**Danio rerio fhl2a – Four and a half LIM domains 2a**

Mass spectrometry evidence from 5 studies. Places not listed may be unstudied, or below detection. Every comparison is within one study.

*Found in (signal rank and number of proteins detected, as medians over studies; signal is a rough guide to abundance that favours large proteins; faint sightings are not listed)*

heart atrium: no. 190 of 830 (1 study)
heart ventricle: no. 280 of 440 (1 study)
heart: no. 610 of 1200 (1 study)
atrium: no. 1800 of 5300 (1 study)
PAC2 cells: no. 2800 of 6400 (1 study)
ventricle: no. 3500 of 5000 (1 study)

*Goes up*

day 14 (stationary phase) vs day 8 (exponential phase) [zebrafish PAC2 embryonic cell line cultured cells]: 1.5-fold (n=4)
day 28 (late stationary phase) vs day 4 (early exponential phase) [zebrafish PAC2 embryonic cell line cultured cells]: 2.9-fold (n=3)
day 18 (early stationary phase) vs day 7 (mid-exponential phase) [zebrafish PAC2 embryonic cell line cultured cells]: 2.9-fold (n=3)

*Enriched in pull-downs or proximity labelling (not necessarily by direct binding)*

fully decellularized vs native whole ventricles [ventricles of adult zebrafish hearts]: 1.8-fold (n=3)
half-decellularized vs native whole ventricles [ventricles of adult zebrafish hearts]: 1.6-fold (n=3)